## CD36 – Platelet glycoprotein 4 in Sus scrofa

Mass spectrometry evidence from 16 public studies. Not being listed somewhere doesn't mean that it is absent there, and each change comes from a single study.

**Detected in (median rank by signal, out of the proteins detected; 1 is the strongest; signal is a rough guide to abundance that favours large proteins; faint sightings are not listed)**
• heart [rank 150 of 2400 (1 study)]
• breast [rank 210 of 2200 (1 study)]
• left atrium [rank 440 of 5200 (1 study)]
• right ventricle [rank 480 of 5000 (1 study)]
• right atrium [rank 510 of 5200 (1 study)]
• left ventricle [rank 510 of 5000 (1 study)]
• fermented sausage (Sus scrofa with Lactococcus lactis) [rank 450 of 1900 (1 study)]
• heart left ventricle [rank 500 of 2400 (2 studies, 470 to 540)]
• liver [rank 960 of 5600 (1 study)]
• pancreas [rank 1100 of 6500 (2 studies, 730 to 1500)]
• oocytes [rank 740 of 1700 (1 study)]
• skeletal muscle [rank 1700 of 3000 (1 study)]
• lung [rank 2200 of 4600 (1 study)]
• lung [rank 2600 of 6100 (1 study)]
• proximal colon [rank 2400 of 3500 (1 study)]

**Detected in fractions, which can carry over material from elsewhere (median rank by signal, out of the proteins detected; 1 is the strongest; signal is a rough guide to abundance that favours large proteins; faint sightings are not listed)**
• milk, extracellular vesicles [rank 10 of 280 (1 study)]
• gastric parietal cells, tubulovesicles [rank 400 of 2400 (1 study)]
• gastric parietal cells, stimulation-associated vesicles [rank 510 of 2400 (1 study)]